Homo sapiens IQCC (IQ domain-containing protein C)

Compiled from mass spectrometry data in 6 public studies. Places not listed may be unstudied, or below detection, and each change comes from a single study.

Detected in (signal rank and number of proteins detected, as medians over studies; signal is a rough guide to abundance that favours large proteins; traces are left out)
  SW1463 cells	#2000 of 8600 (1 study)
  HEK293 cells	#4700 of 7100 (1 study)

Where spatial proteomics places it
  nucleus	NCI-H1975 cells, NCI-H2009 cells, HEK293 cells
  nucleosol	HCC827 cells, MCF7 cells

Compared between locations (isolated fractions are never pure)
  Homo sapiens CD4+ T cells; membrane/organelle fraction vs cytosol, resting cells: 5.3x higher (n=3)